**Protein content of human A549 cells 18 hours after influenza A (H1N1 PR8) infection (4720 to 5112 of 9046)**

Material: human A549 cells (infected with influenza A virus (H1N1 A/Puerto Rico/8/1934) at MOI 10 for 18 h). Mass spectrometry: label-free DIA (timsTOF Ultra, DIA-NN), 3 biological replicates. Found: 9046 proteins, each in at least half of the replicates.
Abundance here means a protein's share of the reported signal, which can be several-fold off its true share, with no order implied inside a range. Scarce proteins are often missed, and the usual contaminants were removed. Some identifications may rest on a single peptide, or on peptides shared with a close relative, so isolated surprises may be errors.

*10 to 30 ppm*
symbol,protein id,protein name
ABTB3,A6QL63,Ankyrin repeat- and BTB/POZ domain-containing protein 3
ACAD10,Q6JQN1,Acyl-CoA dehydrogenase family member 10
ACMSD,Q8TDX5,2-amino-3-carboxymuconate-6-semialdehyde decarboxylase
ACP6,Q9NPH0,Lysophosphatidic acid phosphatase type 6
ACYP2,P14621,Acylphosphatase-2
ADAM17,P78536,Disintegrin and metalloproteinase domain-containing protein 17
AGMAT,Q9BSE5,"Guanidino acid hydrolase, mitochondrial"
AKAP10,O43572,"A-kinase anchor protein 10, mitochondrial"
AMZ2,Q86W34,Archaemetzincin-2
ANKMY2,Q8IV38,Ankyrin repeat and MYND domain-containing protein 2
ANKZF1,Q9H8Y5,tRNA endonuclease ANKZF1
APOBEC3C,Q9NRW3,DNA dC->dU-editing enzyme APOBEC-3C
APOL1,O14791,Apolipoprotein L1
AREL1,O15033,Apoptosis-resistant E3 ubiquitin protein ligase 1
ARFGEF3,Q5TH69,Brefeldin A-inhibited guanine nucleotide-exchange protein 3
ARHGEF11,O15085,Rho guanine nucleotide exchange factor 11
ARHGEF12,Q9NZN5,Rho guanine nucleotide exchange factor 12
ARHGEF18,Q6ZSZ5,Rho guanine nucleotide exchange factor 18
ARHGEF26,Q96DR7,Rho guanine nucleotide exchange factor 26
ARHGEF40,Q8TER5,Rho guanine nucleotide exchange factor 40
ARL4C,P56559,ADP-ribosylation factor-like protein 4C
ARMC9,Q7Z3E5,LisH domain-containing protein ARMC9
ARSA,P15289,Arylsulfatase A
AS3MT,Q9HBK9,Arsenite methyltransferase
ATAD3B,Q5T9A4,ATPase family AAA domain-containing protein 3B
ATP8B1,O43520,Phospholipid-transporting ATPase IC
ATRN,O75882,Attractin
B3GAT3,O94766,Galactosylgalactosylxylosylprotein 3-beta-glucuronosyltransferase 3
B4GAT1,O43505,"Beta-1,4-glucuronyltransferase 1"
BAP1,Q92560,Ubiquitin carboxyl-terminal hydrolase BAP1
BCAR1,P56945,Breast cancer anti-estrogen resistance protein 1
BCAS3,Q9H6U6,BCAS3 microtubule associated cell migration factor
BCKDHB,P21953,"2-oxoisovalerate dehydrogenase subunit beta, mitochondrial"
BCKDK,O14874,Branched-chain alpha-ketoacid dehydrogenase kinase
BCL7C,Q8WUZ0,B-cell CLL/lymphoma 7 protein family member C
BCR,P11274,Breakpoint cluster region protein
BECN1,Q14457,Beclin-1
BRMS1,Q9HCU9,Breast cancer metastasis-suppressor 1
C3orf38,Q5JPI3,Uncharacterized protein C3orf38
C4orf46,Q504U0,Renal cancer differentiation gene 1 protein
C6orf89,Q6UWU4,Bombesin receptor-activated protein C6orf89
CAB39L,Q9H9S4,Calcium-binding protein 39-like
CACUL1,Q86Y37,CDK2-associated and cullin domain-containing protein 1
CANT1,Q8WVQ1,Soluble calcium-activated nucleotidase 1
CASC3,O15234,Protein CASC3
CASTOR2,A6NHX0,Cytosolic arginine sensor for mTORC1 subunit 2
CBFA2T2,O43439,Protein CBFA2T2
CBR4,Q8N4T8,3-oxoacyl-[acyl-carrier-protein] reductase
CCDC102A,Q96A19,Coiled-coil domain-containing protein 102A
CCDC90B,Q9GZT6,"Coiled-coil domain-containing protein 90B, mitochondrial"
CCDC91,Q7Z6B0,Coiled-coil domain-containing protein 91
CCDC97,Q96F63,Coiled-coil domain-containing protein 97
CCPG1,Q9ULG6,Cell cycle progression protein 1
CD276,Q5ZPR3,CD276 antigen
CDK17,Q00537,Cyclin-dependent kinase 17
CDK8,P49336,Cyclin-dependent kinase 8
CDKAL1,Q5VV42,Threonylcarbamoyladenosine tRNA methylthiotransferase
CDS2,O95674,Phosphatidate cytidylyltransferase 2
CEACAM1,P13688,Cell adhesion molecule CEACAM1
CEBPZOS,A8MTT3,Protein CEBPZOS
CEP192,Q8TEP8,Centrosomal protein of 192 kDa
CEP97,Q8IW35,Centrosomal protein of 97 kDa
CFAP298,P57076,Cilia- and flagella-associated protein 298
CHPF2,Q9P2E5,Chondroitin sulfate glucuronyltransferase
CIR1,Q86X95,Corepressor interacting with RBPJ 1
CLASRP,Q8N2M8,CLK4-associating serine/arginine rich protein
CLCN3,P51790,H(+)/Cl(-) exchange transporter 3
CLDND1,Q9NY35,Claudin domain-containing protein 1
CLGN,O14967,Calmegin
CMC2,Q9NRP2,COX assembly mitochondrial protein 2 homolog
CMIP,Q8IY22,C-Maf-inducing protein
CNIH4,Q9P003,Protein cornichon homolog 4
CNOT4,O95628,CCR4-NOT transcription complex subunit 4
COA8,Q96IL0,Cytochrome c oxidase assembly factor 8
COMMD5,Q9GZQ3,COMM domain-containing protein 5
COPS8,Q99627,COP9 signalosome complex subunit 8
COQ10B,Q9H8M1,"Coenzyme Q-binding protein COQ10 homolog B, mitochondrial"
COX11,Q9Y6N1,"Cytochrome c oxidase assembly protein COX11, mitochondrial"
CPSF4,O95639,Cleavage and polyadenylation specificity factor subunit 4
CROT,Q9UKG9,Peroxisomal carnitine O-octanoyltransferase
CRTC1,Q6UUV9,CREB-regulated transcription coactivator 1
CRYM,Q14894,Ketimine reductase mu-crystallin
CST3,P01034,Cystatin-C
CUX1,P39880,Homeobox protein cut-like 1
DCP1A,Q9NPI6,mRNA-decapping enzyme 1A
DCUN1D4,Q92564,DCN1-like protein 4
DDHD2,O94830,Triacylglycerol hydrolase DDHD2
DDX55,Q8NHQ9,ATP-dependent RNA helicase DDX55
DDX60,Q8IY21,Probable ATP-dependent RNA helicase DDX60
DEGS1,O15121,Sphingolipid delta(4)-desaturase DES1
DENND5B,Q6ZUT9,DENN domain-containing protein 5B
DHPS,P49366,Deoxyhypusine synthase
DHX35,Q9H5Z1,Probable ATP-dependent RNA helicase DHX35
DIS3L2,Q8IYB7,DIS3-like exonuclease 2
DNAJC21,Q5F1R6,DnaJ homolog subfamily C member 21
DOP1B,Q9Y3R5,Protein DOP1B
DPAGT1,Q9H3H5,UDP-N-acetylglucosamine--dolichyl-phosphate N-acetylglucosaminephosphotransferase
DPYD,Q12882,Dihydropyrimidine dehydrogenase [NADP(+)]
DTNBP1,Q96EV8,Dysbindin
DTX3,Q8N9I9,Probable E3 ubiquitin-protein ligase DTX3
ECE1,P42892,Endothelin-converting enzyme 1
EEPD1,Q7L9B9,Endonuclease/exonuclease/phosphatase family domain-containing protein 1
EIF4ENIF1,Q9NRA8,Eukaryotic translation initiation factor 4E transporter
ELF3,P78545,ETS-related transcription factor Elf-3
ELP5,Q8TE02,Elongator complex protein 5
EP400,Q96L91,E1A-binding protein p400
EPHB2,P29323,Ephrin type-B receptor 2
EPHB4,P54760,Ephrin type-B receptor 4
ERG28,Q9UKR5,Ergosterol biosynthetic protein 28 homolog
FAM133B,Q5BKY9,Protein FAM133B
FAM204A,Q9H8W3,Protein FAM204A
FBXO21,O94952,F-box only protein 21
FBXO3,Q9UK99,F-box only protein 3
FCGRT,P55899,IgG receptor FcRn large subunit p51
FHL3,Q13643,Four and a half LIM domains protein 3
FKBP7,Q9Y680,Peptidyl-prolyl cis-trans isomerase FKBP7
FMNL1,O95466,Formin-like protein 1
FRG1,Q14331,Protein FRG1
FTSJ1,Q9UET6,tRNA (cytidine(32)/guanosine(34)-2'-O)-methyltransferase
GABARAPL2,P60520,Gamma-aminobutyric acid receptor-associated protein-like 2
GALNT14,Q96FL9,Polypeptide N-acetylgalactosaminyltransferase 14
GAN,Q9H2C0,Gigaxonin
GBP4,Q96PP9,Guanylate-binding protein 4
GET1,O00258,Guided entry of tail-anchored proteins factor 1
GNL3L,Q9NVN8,Guanine nucleotide-binding protein-like 3-like protein
GPALPP1,Q8IXQ4,GPALPP motifs-containing protein 1
GPATCH4,Q5T3I0,G patch domain-containing protein 4
GPS2,Q13227,G protein pathway suppressor 2
GRB10,Q13322,Growth factor receptor-bound protein 10
GRK2,P25098,Beta-adrenergic receptor kinase 1
GTF2H4,Q92759,General transcription factor IIH subunit 4
HABP4,Q5JVS0,Intracellular hyaluronan-binding protein 4
HDAC3,O15379,Histone deacetylase 3
HECTD4,Q9Y4D8,Probable E3 ubiquitin-protein ligase HECTD4
HIRIP3,Q9BW71,HIRA-interacting protein 3
HK2,P52789,Hexokinase-2
HMG20A,Q9NP66,High mobility group protein 20A
HOXC8,P31273,Homeobox protein Hox-C8
HPS5,Q9UPZ3,BLOC-2 complex member HPS5
HSCB,Q8IWL3,Iron-sulfur cluster co-chaperone protein HscB
HSPA6,P17066,Heat shock 70 kDa protein 6
HYCC1,Q9BYI3,Hyccin
IBTK,Q9P2D0,Inhibitor of Bruton tyrosine kinase
IMPACT,Q9P2X3,Protein IMPACT
INTS11,Q5TA45,Integrator complex subunit 11
INTS2,Q9H0H0,Integrator complex subunit 2
INTS8,Q75QN2,Integrator complex subunit 8
ISCA2,Q86U28,"Iron-sulfur cluster assembly 2 homolog, mitochondrial"
ITCH,Q96J02,E3 ubiquitin-protein ligase Itchy homolog
ITFG1,Q8TB96,T-cell immunomodulatory protein
ITSN1,Q15811,Intersectin-1
KBTBD2,Q8IY47,Kelch repeat and BTB domain-containing protein 2
KCTD10,Q9H3F6,BTB/POZ domain-containing adapter for CUL3-mediated RhoA degradation protein 3
KIAA1143,Q96AT1,Uncharacterized protein KIAA1143
KIDINS220,Q9ULH0,Kinase D-interacting substrate of 220 kDa
KIF16B,Q96L93,Kinesin-like protein KIF16B
KMT2A,Q03164,Histone-lysine N-methyltransferase 2A
KTI12,Q96EK9,Protein KTI12 homolog
LAPTM4A,Q15012,Lysosomal-associated transmembrane protein 4A
LCOR,Q96JN0,Ligand-dependent corepressor
LIFR,P42702,Leukemia inhibitory factor receptor
LZTFL1,Q9NQ48,Leucine zipper transcription factor-like protein 1
MAGI1,Q96QZ7,"Membrane-associated guanylate kinase, WW and PDZ domain-containing protein 1"
MAOB,P27338,Amine oxidase [flavin-containing] B
MAP3K20,Q9NYL2,Mitogen-activated protein kinase kinase kinase 20
MAP4K3,Q8IVH8,Mitogen-activated protein kinase kinase kinase kinase 3
MAPK6,Q16659,Mitogen-activated protein kinase 6
MAPK8,P45983,Mitogen-activated protein kinase 8
MBNL1,Q9NR56,Muscleblind-like protein 1
MBNL2,Q5VZF2,Muscleblind-like protein 2
MED1,Q15648,Mediator of RNA polymerase II transcription subunit 1
MED13,Q9UHV7,Mediator of RNA polymerase II transcription subunit 13
MED14,O60244,Mediator of RNA polymerase II transcription subunit 14
MED22,Q15528,Mediator of RNA polymerase II transcription subunit 22
MEF2D,Q14814,Myocyte-specific enhancer factor 2D
METTL26,Q96S19,Methyltransferase-like 26
MGLL,Q99685,Monoglyceride lipase
MGRN1,O60291,E3 ubiquitin-protein ligase MGRN1
Mgu,P10746,Uroporphyrinogen-III synthase
MICAL1,Q8TDZ2,[F-actin]-monooxygenase MICAL1
MIEF1,L0R8F8,Mitochondrial ribosome and complex I assembly factor AltMIEF1
MITD1,Q8WV92,MIT domain-containing protein 1
MLH1,P40692,DNA mismatch repair protein Mlh1
MLX,Q9UH92,Max-like protein X
MMTAG2,Q9BU76,Multiple myeloma tumor-associated protein 2
MORC2,Q9Y6X9,ATPase MORC2
MTIF2,P46199,"Translation initiation factor IF-2, mitochondrial"
MTRR,Q9UBK8,Methionine synthase reductase
MUC5B,Q9HC84,Mucin-5B
MVB12A,Q96EY5,Multivesicular body subunit 12A
MX2,P20592,Interferon-induced GTP-binding protein Mx2
MYH11,P35749,Myosin-11
NAF1,Q96HR8,H/ACA ribonucleoprotein complex non-core subunit NAF1
NAGA,P17050,Alpha-N-acetylgalactosaminidase
NAT14,Q8WUY8,Probable N-acetyltransferase 14
NAV2,Q8IVL1,Neuron navigator 2
NBEA,Q8NFP9,Neurobeachin
NEFL,P07196,Neurofilament light polypeptide
NOL12,Q9UGY1,Nucleolar protein 12
NR0B1,P51843,Nuclear receptor subfamily 0 group B member 1
NSD3,Q9BZ95,Histone-lysine N-methyltransferase NSD3
NSUN4,Q96CB9,5-cytosine rRNA methyltransferase NSUN4
NUDT16L1,Q9BRJ7,Tudor-interacting repair regulator protein
NUP42,O15504,Nucleoporin NUP42
ORC5,O43913,Origin recognition complex subunit 5
OSBPL10,Q9BXB5,Oxysterol-binding protein-related protein 10
OTP,Q5XKR4,Homeobox protein orthopedia
OTUD4,Q01804,OTU domain-containing protein 4
PALM,O75781,Paralemmin-1
PANK4,Q9NVE7,4'-phosphopantetheine phosphatase
PARL,Q9H300,"Presenilin-associated rhomboid-like protein, mitochondrial"
PARP10,Q53GL7,Protein mono-ADP-ribosyltransferase PARP10
PARP2,Q9UGN5,Poly [ADP-ribose] polymerase 2
PCYOX1L,Q8NBM8,Prenylcysteine oxidase 1-like
PDCD4,Q53EL6,Programmed cell death protein 4
PDE6D,O43924,"Retinal rod rhodopsin-sensitive cGMP 3',5'-cyclic phosphodiesterase subunit delta"
PDXP,Q96GD0,Chronophin
PEX2,P28328,Peroxisome biogenesis factor 2
PFKFB2,O60825,"6-phosphofructo-2-kinase/fructose-2,6-bisphosphatase 2"
PHF10,Q8WUB8,PHD finger protein 10
PHKA2,P46019,"Phosphorylase b kinase regulatory subunit alpha, liver isoform"
PHLDB2,Q86SQ0,Pleckstrin homology-like domain family B member 2
PIGBOS1,A0A0B4J2F0,Protein PIGBOS1
PIK3C2B,O00750,Phosphatidylinositol 4-phosphate 3-kinase C2 domain-containing subunit beta
PIKFYVE,Q9Y2I7,1-phosphatidylinositol 3-phosphate 5-kinase
PLAU,P00749,Urokinase-type plasminogen activator
PLEKHG2,Q9H7P9,Pleckstrin homology domain-containing family G member 2
PMM1,Q92871,Phosphomannomutase 1
PMS2P11,Q13670,Putative postmeiotic segregation increased 2-like protein 11
PNKD,Q8N490,Probable thioesterase PNKD
POLR1D,P0DPB6,DNA-directed RNA polymerases I and III subunit RPAC2
POLR2K,P53803,"DNA-directed RNA polymerases I, II, and III subunit RPABC4"
PPCDC,Q96CD2,Phosphopantothenoylcysteine decarboxylase
PPP1R13L,Q8WUF5,RelA-associated inhibitor
PPT1,P50897,Palmitoyl-protein thioesterase 1
PRCC,Q92733,Proline-rich protein PRCC
PRIM2,P49643,DNA primase large subunit
PSMG1,O95456,Proteasome assembly chaperone 1
PTBP2,Q9UKA9,Polypyrimidine tract-binding protein 2
PTBP3,O95758,Polypyrimidine tract-binding protein 3
PTDSS1,P48651,Phosphatidylserine synthase 1
PTDSS2,Q9BVG9,Phosphatidylserine synthase 2
PTGR3,Q8N4Q0,Prostaglandin reductase 3
PTK2B,Q14289,Protein-tyrosine kinase 2-beta
PTPN21,Q16825,Tyrosine-protein phosphatase non-receptor type 21
PUS3,Q9BZE2,tRNA pseudouridine(38/39) synthase
PYCR3,Q53H96,Pyrroline-5-carboxylate reductase 3
QSER1,Q2KHR3,Glutamine and serine-rich protein 1
R3HDM4,Q96D70,R3H domain-containing protein 4
RAB3B,P20337,Ras-related protein Rab-3B
RAB43,Q86YS6,Ras-related protein Rab-43
RAB6D/RAB6C,Q53S08,Ras-related protein Rab-6D
RAPGEF2,Q9Y4G8,Rap guanine nucleotide exchange factor 2
RAPGEF6,Q8TEU7,Rap guanine nucleotide exchange factor 6
RARS2,Q5T160,"Probable arginine--tRNA ligase, mitochondrial"
RBM5,P52756,RNA-binding protein 5
RELCH,Q9P260,RAB11-binding protein RELCH
RFC1,P35251,Replication factor C subunit 1
RINT1,Q6NUQ1,RAD50-interacting protein 1
RIPK2,O43353,Receptor-interacting serine/threonine-protein kinase 2
RNASEH2B,Q5TBB1,Ribonuclease H2 subunit B
RNF167,Q9H6Y7,E3 ubiquitin-protein ligase RNF167
RP9,Q8TA86,Retinitis pigmentosa 9 protein
RREB1,Q92766,Ras-responsive element-binding protein 1
RRP8,O43159,Ribosomal RNA-processing protein 8
RSRC1,Q96IZ7,Serine/Arginine-related protein 53
RTN2,O75298,Reticulon-2
SCAF1,Q9H7N4,"Splicing factor, arginine/serine-rich 19"
SCAF8,Q9UPN6,SR-related and CTD-associated factor 8
SCAP,Q12770,Sterol regulatory element-binding protein cleavage-activating protein
SCML2,Q9UQR0,Sex comb on midleg-like protein 2
SCRN3,Q0VDG4,Secernin-3
SEC14L2,O76054,SEC14-like protein 2
SEC14L4,Q9UDX3,SEC14-like protein 4
SEC61A2,Q9H9S3,Protein transport protein Sec61 subunit alpha isoform 2
SELENOF,O60613,Selenoprotein F
SEPHS2,Q99611,"Selenide, water dikinase 2"
SERINC1,Q9NRX5,Serine incorporator 1
SERPINE2,P07093,Glia-derived nexin
SGPP1,Q9BX95,Sphingosine-1-phosphate phosphatase 1
SGSH,P51688,N-sulphoglucosamine sulphohydrolase
SHANK2,Q9UPX8,SH3 and multiple ankyrin repeat domains protein 2
SIRT1,Q96EB6,NAD-dependent protein deacetylase sirtuin-1
SLBP,Q14493,Histone RNA hairpin-binding protein
SLC25A17,O43808,Peroxisomal membrane protein PMP34
SLC25A25,Q6KCM7,Mitochondrial adenyl nucleotide antiporter SLC25A25
SLC35A1,P78382,CMP-sialic acid transporter
SLC35B3,Q9H1N7,Adenosine 3'-phospho 5'-phosphosulfate transporter 2
SLC35F2,Q8IXU6,Solute carrier family 35 member F2
SLC35F5,Q8WV83,Solute carrier family 35 member F5
SLC38A1,Q9H2H9,Sodium-coupled neutral amino acid symporter 1
SLC38A10,Q9HBR0,Solute carrier family 38 member 10
SLC4A1AP,Q9BWU0,Kanadaptin
SLC7A6,Q92536,Y+L amino acid transporter 2
SLC9A1,P19634,Sodium/hydrogen exchanger 1
SLU7,O95391,Pre-mRNA-splicing factor SLU7
SMAGP,Q0VAQ4,Small cell adhesion glycoprotein
SMCR8,Q8TEV9,Guanine nucleotide exchange protein SMCR8
SMYD3,Q9H7B4,Histone-lysine N-methyltransferase SMYD3
SNX11,Q9Y5W9,Sorting nexin-11
SP140L,Q9H930,Nuclear body protein SP140-like protein
SRBD1,Q8N5C6,S1 RNA-binding domain-containing protein 1
SRGAP2,O75044,SLIT-ROBO Rho GTPase-activating protein 2
STAMBPL1,Q96FJ0,AMSH-like protease
STARD3NL,O95772,STARD3 N-terminal-like protein
STRN4,Q9NRL3,Striatin-4
STX7,O15400,Syntaxin-7
SUN2,Q9UH99,SUN domain-containing protein 2
SUOX,P51687,"Sulfite oxidase, mitochondrial"
SUPT7L,O94864,STAGA complex 65 subunit gamma
SYNJ2,O15056,Synaptojanin-2
SYPL1,Q16563,Synaptophysin-like protein 1
TAB1,Q15750,TGF-beta-activated kinase 1 and MAP3K7-binding protein 1
TAFAZZIN,Q16635,Tafazzin
TANC2,Q9HCD6,Protein TANC2
TASOR,Q9UK61,Protein TASOR
TBC1D1,Q86TI0,TBC1 domain family member 1
TBC1D10A,Q9BXI6,TBC1 domain family member 10A
TBC1D10B,Q4KMP7,TBC1 domain family member 10B
TBC1D20,Q96BZ9,TBC1 domain family member 20
TBXAS1,P24557,Thromboxane-A synthase
TCP11L1,Q9NUJ3,T-complex protein 11-like protein 1
TDRKH,Q9Y2W6,Tudor and KH domain-containing protein
TELO2,Q9Y4R8,Telomere length regulation protein TEL2 homolog
TENT4A,Q5XG87,Terminal nucleotidyltransferase 4A
TERF2,Q15554,Telomeric repeat-binding factor 2
TERF2IP,Q9NYB0,Telomeric repeat-binding factor 2-interacting protein 1
TGIF1,Q15583,Homeobox protein TGIF1
TGOLN2,O43493,Trans-Golgi network integral membrane protein 2
TMBIM6,P55061,Bax inhibitor 1
TMEM181,Q9P2C4,Transmembrane protein 181
TMEM184C,Q9NVA4,Transmembrane protein 184C
TMEM19,Q96HH6,Transmembrane protein 19
TMEM230,Q96A57,Transmembrane protein 230
TMEM51,Q9NW97,Transmembrane protein 51
TMEM63B,Q5T3F8,Mechanosensitive cation channel TMEM63B
TNK2,Q07912,Activated CDC42 kinase 1
TOR4A,Q9NXH8,Torsin-4A
TOX4,O94842,TOX high mobility group box family member 4
TPX2,Q9ULW0,Targeting protein for Xklp2
TRAPPC8,Q9Y2L5,Trafficking protein particle complex subunit 8
TRIM32,Q13049,E3 ubiquitin-protein ligase TRIM32
TSPAN4,O14817,Tetraspanin-4
TSPYL5,Q86VY4,Testis-specific Y-encoded-like protein 5
TTC4,O95801,Tetratricopeptide repeat protein 4
TTC5,Q8N0Z6,Tetratricopeptide repeat protein 5
TTI1,O43156,TELO2-interacting protein 1 homolog
TXN2,Q99757,"Thioredoxin, mitochondrial"
TYW1,Q9NV66,S-adenosyl-L-methionine-dependent tRNA 4-demethylwyosine synthase TYW1
UBTD2,Q8WUN7,Ubiquitin domain-containing protein 2
UBXN6,Q9BZV1,UBX domain-containing protein 6
UNC13B,O14795,Protein unc-13 homolog B
UNG,P13051,Uracil-DNA glycosylase
UQCC6,Q69YU5,Ubiquinol-cytochrome c reductase complex assembly factor 6
URGCP,Q8TCY9,Up-regulator of cell proliferation
USF2,Q15853,Upstream stimulatory factor 2
USP40,Q9NVE5,Ubiquitin carboxyl-terminal hydrolase 40
USP46,P62068,Ubiquitin carboxyl-terminal hydrolase 46
VPS11,Q9H270,Vacuolar protein sorting-associated protein 11 homolog
VTI1B,Q9UEU0,Vesicle transport through interaction with t-SNAREs homolog 1B
WAPL,Q7Z5K2,Wings apart-like protein homolog
WARS2,Q9UGM6,"Tryptophan--tRNA ligase, mitochondrial"
WASHC3,Q9Y3C0,WASH complex subunit 3
WDFY2,Q96P53,WD repeat and FYVE domain-containing protein 2
WDR19,Q8NEZ3,WD repeat-containing protein 19
WDR62,O43379,WD repeat-containing protein 62
WDR81,Q562E7,WD repeat-containing protein 81
WDR83,Q9BRX9,WD repeat domain-containing protein 83
WDR89,Q96FK6,WD repeat-containing protein 89
WWTR1,Q9GZV5,WW domain-containing transcription regulator protein 1
XPO4,Q9C0E2,Exportin-4
XRCC4,Q13426,DNA repair protein XRCC4
XXYLT1,Q8NBI6,Xyloside xylosyltransferase 1
XYLB,O75191,Xylulose kinase
YES1,P07947,Tyrosine-protein kinase Yes
YIF1A,O95070,Protein YIF1A
YIPF5,Q969M3,Protein YIPF5
YRDC,Q86U90,Threonylcarbamoyl-AMP synthase
ZC3H18,Q86VM9,Zinc finger CCCH domain-containing protein 18
ZDHHC3,Q9NYG2,Palmitoyltransferase ZDHHC3
ZFAND6,Q6FIF0,AN1-type zinc finger protein 6
ZFP36L2,P47974,mRNA decay activator protein ZFP36L2
ZFP91,Q96JP5,E3 ubiquitin-protein ligase ZFP91
ZFTRAF1,P0DTL6,Zinc finger TRAF-type-containing protein 1
ZFYVE1,Q9HBF4,Zinc finger FYVE domain-containing protein 1
ZHX1,Q9UKY1,Zinc fingers and homeoboxes protein 1
ZHX2,Q9Y6X8,Zinc fingers and homeoboxes protein 2
ZMYM2,Q9UBW7,Zinc finger MYM-type protein 2
ZNF106,Q9H2Y7,Zinc finger protein 106
ZNF593,O00488,Zinc finger protein 593
ZNF609,O15014,Zinc finger protein 609
ZNF668,Q96K58,Zinc finger protein 668
ZZZ3,Q8IYH5,ZZ-type zinc finger-containing protein 3